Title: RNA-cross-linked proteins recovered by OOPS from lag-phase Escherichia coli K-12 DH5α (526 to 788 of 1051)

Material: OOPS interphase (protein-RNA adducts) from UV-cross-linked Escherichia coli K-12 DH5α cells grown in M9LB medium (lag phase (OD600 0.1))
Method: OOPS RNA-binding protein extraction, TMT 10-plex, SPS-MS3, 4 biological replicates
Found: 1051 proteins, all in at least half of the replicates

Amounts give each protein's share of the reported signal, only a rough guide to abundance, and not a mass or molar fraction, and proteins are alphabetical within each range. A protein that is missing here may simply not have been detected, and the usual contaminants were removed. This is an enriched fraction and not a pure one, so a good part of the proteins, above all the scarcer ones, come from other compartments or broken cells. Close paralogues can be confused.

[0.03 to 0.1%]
appA: usual location: periplasm; cyoA: usual location: cell inner membrane; fmt; gor: usual location: cytoplasm; hslO: usual location: cytoplasm; mutS; rsxC: usual location: cell inner membrane; sbp: usual location: periplasm; tdh: usual location: cytoplasm; uspE: usual location: cytoplasm; yfgM: usual location: cell inner membrane; yqjI.

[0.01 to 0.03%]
aceB: usual location: cytoplasm; add; adeP: usual location: cell inner membrane; agp: usual location: periplasm; ahr; aidB: usual location: cytoplasm; alaC: usual location: cytoplasm; aldA; allR; amn; apt: usual location: cytoplasm; argD: usual location: cytoplasm; argE: usual location: cytoplasm; aroA: usual location: cytoplasm; aroF; aroH; asd; bamB: usual location: cell outer membrane; bglA; bioB; btuB: usual location: cell outer membrane; btuE: usual location: periplasm; carA; cca; cfa: usual location: cytoplasm; cirA: usual location: cell outer membrane.
cmk: usual location: cytoplasm; cnoX; cpoB: usual location: periplasm; cydA: usual location: cell inner membrane; cyoB: usual location: cell inner membrane; dacC: usual location: cell inner membrane; dapA: usual location: cytoplasm; dapB: usual location: cytoplasm; dapF: usual location: cytoplasm; dcp: usual location: cytoplasm; def; dhaK; dhaM; dkgA: usual location: cytoplasm; dld: usual location: cell inner membrane; dnaB; dnaE: usual location: cytoplasm; dnaN: usual location: cytoplasm; dppD: usual location: cell inner membrane; dppF: usual location: cell inner membrane; dsbC: usual location: periplasm; efeO: usual location: periplasm; entE: usual location: membrane; exbB: usual location: cell inner membrane; fabD; fabZ: usual location: cytoplasm.
fbaB: usual location: cytoplasm; fdhE: usual location: cytoplasm; fhuA: usual location: cell outer membrane; fimA: usual location: fimbrium; fimB; fldA; flu: usual location: periplasm and secreted; folE; frsA; fur: usual location: cytoplasm; gabD; gabT; gadB: usual location: cytoplasm and membrane; gadC: usual location: cell inner membrane; galE; galM: usual location: cytoplasm; galU; gatY; gatZ; glgA; glk: usual location: cytoplasm; glnD; glnG: usual location: cytoplasm; glpA: usual location: cell inner membrane; gmk: usual location: cytoplasm; grcA.
grxC; grxD: usual location: cytoplasm; gshA; gshB; gstB; hchA: usual location: cytoplasm; hdeB: usual location: periplasm; hdhA; helD; hemB; hemC; hemN: usual location: cytoplasm; hemY: usual location: cell inner membrane; hisA: usual location: cytoplasm; hisF: usual location: cytoplasm; hisG: usual location: cytoplasm; hisI: usual location: cytoplasm; hisJ: usual location: periplasm; hldE; hrpB; hslR; hyaB: usual location: cell membrane; iadA: usual location: cytoplasm; ilvD; ilvE; insH6.
intS; iscA; iscU; ispH; kgtP: usual location: cell inner membrane; lepB: usual location: cell inner membrane; ligA; lpoA: usual location: cell outer membrane; lptB: usual location: cytoplasm and cell inner membrane; lpxA: usual location: cytoplasm; lpxC; maeB; malP; malZ: usual location: cytoplasm; mdoH: usual location: cell inner membrane; mdtE: usual location: cell inner membrane; menB; metF; metL; miaA; mlaC: usual location: periplasm; mnmC: usual location: cytoplasm; moaB; moeA; mprA; mrp.
mscS: usual location: cell inner membrane; mug: usual location: cytoplasm; murE: usual location: cytoplasm; nagC; ndk: usual location: cytoplasm; nemA; nfi: usual location: cytoplasm; nfo; nlpA: usual location: cell inner membrane; nrdB; nrdD; nuoB: usual location: cell inner membrane; ompR: usual location: cytoplasm; oppF: usual location: cell inner membrane; orn: usual location: cytoplasm; parC: usual location: cell membrane; pdxH; pepQ; pfkB; pflA: usual location: cytoplasm; phoP: usual location: cytoplasm; pncB; potF: usual location: periplasm; ppiA: usual location: periplasm; ppiC: usual location: cytoplasm; prfA: usual location: cytoplasm.
proP: usual location: cell inner membrane; pspA: usual location: cytoplasm and cell inner membrane; ptrA: usual location: periplasm; ptsP: usual location: cytoplasm; purK; purR; pyrF; queA: usual location: cytoplasm; raiA; rcsD: usual location: cell inner membrane; rdgC: usual location: cytoplasm and nucleoid; recG; rfbA; rfbB; rlhA; rlmD; rlmF: usual location: cytoplasm; rlmM: usual location: cytoplasm; rluE; rluF; rnm; rnpA; roxA; rpmD; rpoN; rsmD.
rsmG: usual location: cytoplasm; rsmI: usual location: cytoplasm; sdaA; sdaB; sdhB: usual location: cell inner membrane; secF: usual location: cell inner membrane; selD; sfsA; smrA; smrB; sodB; solA; spoT: usual location: cytoplasm; sppA: usual location: cell inner membrane; sra: usual location: cytoplasm; sthA: usual location: cytoplasm; stpA: usual location: cytoplasm and nucleoid; thrB: usual location: cytoplasm; thyA: usual location: cytoplasm; tldD; topB; trhO; trmJ: usual location: cytoplasm; trpA; trpC; trxB: usual location: cytoplasm.
tsaB: usual location: cytoplasm; tsaD: usual location: cytoplasm; tsx: usual location: cell outer membrane; tyrR: usual location: cytoplasm; ubiE: usual location: cytoplasm; ubiG: usual location: cytoplasm; upp; uspD: usual location: cytoplasm; wbbK: usual location: cell inner membrane; xseA: usual location: cytoplasm; xthA; yaaA: usual location: cytoplasm; ybaB: usual location: cytoplasm and nucleoid; ybeL; ybgI; ycaC; ycaO; ycbX; ycdX; ycfP; yciT; ydcL: usual location: cell membrane; ydfG; yecA; yedK; yfbU.
yfcZ; yfgD; yfhM: usual location: cell inner membrane; ygaM: usual location: cell inner membrane; yggL; yggX; yghA; ygiM: usual location: membrane; yhjJ: usual location: periplasm; yihD; yjbR; yjdM; ymdB; ypfJ: usual location: membrane; yqjC; yqjH: usual location: cytoplasm; zntA: usual location: cell inner membrane.